**XP_020932909.1 ADP-ribosylation factor 1 isoform X3 in Sus scrofa**

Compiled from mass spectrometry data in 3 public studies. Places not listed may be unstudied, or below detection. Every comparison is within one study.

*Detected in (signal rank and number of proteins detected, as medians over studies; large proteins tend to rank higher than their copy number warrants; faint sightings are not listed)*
muscle satellite cells  no. 420 of 2700 (1 study)
skeletal muscle (thigh)  no. 420 of 1700 (1 study)
skeletal muscle (upper arm)  no. 440 of 1600 (1 study)
skeletal muscle  no. 520 of 1800 (2 studies, 490 to 560)
heart  no. 440 of 900 (1 study)
biceps femoris muscle  no. 500 of 910 (1 study)
triceps brachii muscle  no. 560 of 950 (1 study)

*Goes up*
DMD exon 52 deletion vs wild type, 4 months old — skeletal muscle of domestic pigs — 2x (n=4)
DMD exon 52 deletion vs wild type, older than 6 months — skeletal muscle of domestic pigs — 2.4x (n=2)